Title: cct3 T-complex protein 1 subunit gamma in Danio rerio [Q7T2P2]

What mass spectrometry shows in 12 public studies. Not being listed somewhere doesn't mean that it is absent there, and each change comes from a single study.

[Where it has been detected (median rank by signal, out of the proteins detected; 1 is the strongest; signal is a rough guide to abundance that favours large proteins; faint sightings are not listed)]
sperm	#230 of 4700 (1 study)
larva	#280 of 3700 (2 studies, 83 to 470)
atrium	#410 of 5300 (1 study)
PAC2 cells	#480 of 6400 (1 study)
larval trunk	#500 of 5700 (1 study)
ventricle	#500 of 5000 (1 study)
endothelial cells	#340 of 2000 (1 study)
liver	#560 of 5200 (1 study)
gastrointestinal tract	#330 of 1700 (1 study)
testis	#330 of 1100 (1 study)
eye	#660 of 2700 (1 study)
heart atrium	#510 of 830 (1 study)

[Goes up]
whole eyes of adult zebrafish; bbs1 knockout vs wild type: 2.2x (n=4)